Title: Saccharomyces cerevisiae Protein CMS1 (CMS1)

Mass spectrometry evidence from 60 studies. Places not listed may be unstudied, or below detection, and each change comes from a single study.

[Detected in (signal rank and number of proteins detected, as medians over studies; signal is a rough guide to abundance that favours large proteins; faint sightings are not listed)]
cultured cells	no. 1500 of 3500 (55 studies, middle half 1200 to 1700)

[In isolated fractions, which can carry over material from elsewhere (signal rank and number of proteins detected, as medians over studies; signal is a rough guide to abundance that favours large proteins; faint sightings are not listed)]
cultured cells, insoluble fraction	no. 390 of 3300 (1 study)
cultured cells, chromatin	no. 590 of 4300 (2 studies, 340 to 850)
cultured cells, 78,000 g pellet	no. 550 of 2800 (1 study)
cultured cells, nucleus	no. 610 of 3400 (1 study)
cultured cells, soluble fraction	no. 590 of 2700 (1 study)
cultured cells, 24,000 g pellet	no. 730 of 3400 (1 study)
cultured cells, 12,000 g pellet	no. 960 of 3600 (1 study)

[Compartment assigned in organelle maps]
nucleus	yeast cells

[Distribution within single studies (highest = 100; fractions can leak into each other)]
fractions of cultured cells: crude membranes 100, whole 80, ER membranes, Rtn1 immunoisolation 51, carbonate-washed membranes 38
fractions of cultured cells: 78,000 g pellet 100, 24,000 g pellet 83, 12,000 g pellet 64, 6,000 g pellet 54, down to cytosol 25

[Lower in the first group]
tunicamycin (4 h) vs untreated [wild-type Saccharomyces cerevisiae cells grown in SCD medium]: 1.9-fold (n=4)
Zeocin vs untreated, in wild-type cells [chromatin fraction of alpha-factor G1-arrested Saccharomyces cerevisiae cells]: 1.5-fold (n=3)
desiccated and rehydrated soluble fraction vs total lysate [clarified lysate of Saccharomyces cerevisiae BY4742 cells from log-phase culture]: 1.6-fold (n=3)
8 mM DTT (2 h) vs untreated [whole-cell homogenate of Saccharomyces cerevisiae (strain SSY122) cells grown in SCD medium]: 1.5-fold (n=3)

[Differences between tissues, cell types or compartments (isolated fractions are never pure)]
Elo3-isolated ER membranes vs whole cell lysate [Saccharomyces cerevisiae cells expressing Elo3 bait grown in SCD complete medium]: 1.5-fold lower (n=3)
Rtn1-isolated ER membranes vs whole cell lysate [Saccharomyces cerevisiae cells expressing Rtn1 bait grown in SCD complete medium]: 1.4-fold lower (n=3)

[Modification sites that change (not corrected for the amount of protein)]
Y178 phosphorylation (Q07897): nitrogen starvation vs exponential growth, wild type [Saccharomyces cerevisiae wild-type cells grown in synthetic dextrose complete medium]: 2.9-fold higher (n=6)